Homo sapiens UNC93A – Protein unc-93 homolog A

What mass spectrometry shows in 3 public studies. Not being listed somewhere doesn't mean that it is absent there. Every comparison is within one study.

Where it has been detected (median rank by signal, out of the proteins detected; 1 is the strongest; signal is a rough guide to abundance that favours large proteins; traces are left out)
  hepatocyte-like cells | #1900 of 3300 (1 study)
  jejunal enterocytes | #4100 of 6200 (1 study)
  jejunal enteroids | #4400 of 6700 (1 study)

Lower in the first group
  term vs second trimester gestation — extracellular vesicles isolated from human amniotic fluid — quantified only in Second trimester (n=6)
  HNF4A DNA-binding domain deletion vs wild type, at day 16 — immature hepatocytes (day 16 of differentiation) derived from human embryonic stem cells — quantified only in Day 16 WT (n=4)